Title: CST6, Cystatin E/M, Bos taurus [Q5DPW9]

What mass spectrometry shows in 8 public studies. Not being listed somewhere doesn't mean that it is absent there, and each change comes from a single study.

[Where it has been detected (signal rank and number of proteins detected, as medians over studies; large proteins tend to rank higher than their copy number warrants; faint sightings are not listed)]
vitreous humor; rank 190 of 1200 (1 study)
milk; rank 200 of 400 (1 study)
sperm; rank 540 of 1700 (3 studies, 310 to 860)
rumen epithelium; rank 1400 of 3000 (1 study)
kidney; rank 3200 of 5200 (1 study)

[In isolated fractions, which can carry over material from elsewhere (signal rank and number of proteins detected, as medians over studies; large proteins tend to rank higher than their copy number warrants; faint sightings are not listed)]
seminal plasma, extracellular vesicles; rank 290 of 1800 (1 study)
uterine fluid, extracellular vesicles; rank 570 of 2100 (1 study)